Title: Hydrophobic compounds in freeze-dried raw Green Anjou pear (Pyrus communis)

Green Anjou pears from grocery stores were prepared as usually eaten, chopped, freeze-dried and ground. Extracts of the powder were analysed by reverse-phase liquid chromatography–mass spectrometry in positive mode, which captures hydrophobic compounds.

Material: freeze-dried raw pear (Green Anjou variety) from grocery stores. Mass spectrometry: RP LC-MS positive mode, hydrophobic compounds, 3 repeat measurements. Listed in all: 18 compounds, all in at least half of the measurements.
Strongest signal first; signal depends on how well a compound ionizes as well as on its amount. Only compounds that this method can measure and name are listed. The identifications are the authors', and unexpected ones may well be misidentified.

rank	compound
1	Oleanolic acid
2	alpha-Tocopherol
3	beta-Sitosterol
4	MGDG 18:2_18:2 (tentative)
5	MGDG 18:2/18:3 (tentative)
6	DGDG 16:0/18:2 (tentative)
7	PA 18:2_18:2 (tentative)
8	PA 16:0_18:2 (tentative)
9	PG 16:0_18:2
10	DGDG 18:2_18:2 (tentative)
11	gamma-Tocopherol or beta-Tocopherol
12	DGDG 18:2/18:3 (tentative)
13	PA 16:0_18:3 (tentative)
14	PA 18:2_18:3 (tentative)
15	Dehydrophytosphingosine (tentative)
16	PA 18:1_18:2 (tentative)
17	PG 16:0_18:1
18	Heme

Oleanolic acid, a triterpenoid found in the skin wax of pome fruits, heads the list ahead of alpha-tocopherol and beta-sitosterol. The remaining compounds are mostly galactolipids and phospholipids of plant membranes, many of them tentatively assigned. The three replicates are technical repeats of the same ground material, so they do not capture variation between fruits.